## Proteins co-purifying with GFP-tagged Psf2 from hydroxyurea-arrested S-phase yeast

Saccharomyces cerevisiae cells with GFP-tagged Psf2, a subunit of the GINS part of the CMG replicative helicase, were arrested in early S phase with hydroxyurea. Hydroxyurea inhibits ribonucleotide reductase, starving forks of nucleotides so that they stall. Anti-GFP pull-downs from these cells were compared with pull-downs from an untagged strain treated the same way.

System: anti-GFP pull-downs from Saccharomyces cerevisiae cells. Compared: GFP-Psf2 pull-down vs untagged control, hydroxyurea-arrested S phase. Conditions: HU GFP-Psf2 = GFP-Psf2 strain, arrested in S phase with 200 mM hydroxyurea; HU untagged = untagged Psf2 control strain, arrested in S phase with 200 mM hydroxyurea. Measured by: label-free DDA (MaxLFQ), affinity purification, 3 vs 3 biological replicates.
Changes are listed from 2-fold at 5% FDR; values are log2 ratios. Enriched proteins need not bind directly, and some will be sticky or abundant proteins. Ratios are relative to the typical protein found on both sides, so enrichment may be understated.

Of 1264 proteins tested, 60 were enriched.

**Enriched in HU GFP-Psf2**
symbol	accession	protein	log2 ratio	replicates agreeing
SLD5	Q03406	DNA replication complex GINS protein SLD5	+17.5	3/3
MRC1	P25588	Mediator of replication checkpoint protein 1	+16.1	3/3
TOF1	P53840	Topoisomerase 1-associated factor 1	+14.6	3/3
MCM3	P24279	DNA replication licensing factor MCM3	+14.6	3/3
MCM5	P29496	Minichromosome maintenance protein 5	+14.3	3/3
MCM2	P29469	DNA replication licensing factor MCM2	+14.1	3/3
MCM7	P38132	DNA replication licensing factor MCM7	+13.7	3/3
MCM6	P53091	DNA replication licensing factor MCM6	+13.0	3/3
CDC45	Q08032	Cell division control protein 45	+13.0	3/3
PSF1	Q12488	DNA replication complex GINS protein PSF1	+12.8	3/3
DIA2	Q08496	Protein DIA2	+12.2	3/3
CTF4	Q01454	DNA polymerase alpha-binding protein	+12.1	3/3
MCM4	P30665	DNA replication licensing factor MCM4	+11.9	3/3
PSF2	P40359	DNA replication complex GINS protein PSF2	+10.0	3/3
TOP1	P04786	DNA topoisomerase 1	+9.2	3/3
CDC53	Q12018	Cell division control protein 53	+9.1	3/3
DPB2	P24482	DNA polymerase epsilon subunit B	+8.8	3/3
POL1	P13382	DNA polymerase alpha catalytic subunit A	+8.4	3/3
POL2	P21951	DNA polymerase epsilon catalytic subunit A	+8.4	3/3
POB3	Q04636	FACT complex subunit POB3	+6.0	3/3
SKP1	P52286	Suppressor of kinetochore protein 1	+6.0	3/3
MCM10	P32354	Minichromosome maintenance protein 10	+5.9	3/3
HRT1	Q08273	RING-box protein HRT1	+5.6	3/3
SPT16	P32558	FACT complex subunit SPT16	+5.6	3/3
SEN1	Q00416	Helicase SEN1	+5.0	3/3
PRI1	P10363	DNA primase small subunit	+4.6	3/3
CDC14	Q00684	Tyrosine-protein phosphatase CDC14	+4.1	3/3
NET1	P47035	Nucleolar protein NET1	+2.9	3/3
RPP1A	P05318	Large ribosomal subunit protein P1A	+2.7	3/3
HHF1	P02309	Histone H4	+2.7	3/3
RPB3	P16370	DNA-directed RNA polymerase II subunit RPB3	+2.4	3/3
RFC4	P40339	Replication factor C subunit 4	+2.4	3/3
HHT1	P61830	Histone H3	+2.2	3/3
RPB7	P34087	DNA-directed RNA polymerase II subunit RPB7	+2.2	3/3
MSH2	P25847	DNA mismatch repair protein MSH2	+2.1	3/3
RPB4	P20433	DNA-directed RNA polymerase II subunit RPB4	+2.1	3/3
CTF18	P49956	Chromosome transmission fidelity protein 18	+2.0	3/3
HTA2/HTA1	P04912	Histone H2A.2	+2.0	3/3
RPO21	P04050	DNA-directed RNA polymerase II subunit RPB1	+1.9	3/3
MSH6	Q03834	DNA mismatch repair protein MSH6	+1.8	3/3
RIM1	P32445	Single-stranded DNA-binding protein RIM1, mitochondrial	+1.8	3/3
HIS1	P00498	ATP phosphoribosyltransferase	+1.8	3/3
ACT1	P60010	Actin	+1.6	3/3
SGT2	Q12118	Small glutamine-rich tetratricopeptide repeat-containing protein 2	+1.6	3/3
RFA2	P26754	Replication factor A protein 2	+1.6	3/3
HTB2/HTB1	P02294	Histone H2B.2	+1.5	3/3
RPB2	P08518	DNA-directed RNA polymerase II subunit RPB2	+1.3	3/3
RFC5	P38251	Replication factor C subunit 5	+1.3	3/3
RFA3	P26755	Replication factor A protein 3	+1.3	3/3
RPB8	P20436	DNA-directed RNA polymerases I, II, and III subunit RPABC3	+1.2	3/3
CKA1	P15790	Casein kinase II subunit alpha	+1.2	3/3
RFC3	P38629	Replication factor C subunit 3	+1.2	3/3
RPB11	P38902	DNA-directed RNA polymerase II subunit RPB11	+1.2	3/3
RFC2	P40348	Replication factor C subunit 2	+1.2	3/3
ERG10	P41338	Acetyl-CoA acetyltransferase	+1.1	3/3
SMC3	P47037	Structural maintenance of chromosomes protein 3	+1.1	3/3
ETT1	Q08421	Enhancer of translation termination 1	+1.1	3/3
RFC1	P38630	Replication factor C subunit 1	+1.1	3/3
SHM2	P37291	Serine hydroxymethyltransferase, cytosolic	+1.1	3/3
RPB5	P20434	DNA-directed RNA polymerases I, II, and III subunit RPABC1	+1.0	3/3

Stalled-fork replisomes still recover the CMG helicase (GINS subunits Sld5, Psf1 and Psf2, MCM2-7, Cdc45) and the checkpoint mediator Mrc1 with Tof1, along with Ctf4, polymerases α and ε, Mcm10, FACT and the SCF(Dia2) ligase.